GOLGA3 (golgin A3), Equus caballus

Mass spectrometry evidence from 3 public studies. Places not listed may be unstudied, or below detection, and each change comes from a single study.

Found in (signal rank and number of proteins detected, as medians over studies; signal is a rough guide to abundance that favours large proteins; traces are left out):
  myofibroblasts — rank 1500 of 3200 (1 study)
  right atrium — rank 2300 of 4800 (1 study)
  left atrium — rank 2300 of 4500 (1 study)
  right ventricle — rank 2400 of 4600 (1 study)
  left ventricle — rank 2500 of 4500 (1 study)
  articular cartilage — rank 2000 of 3000 (1 study)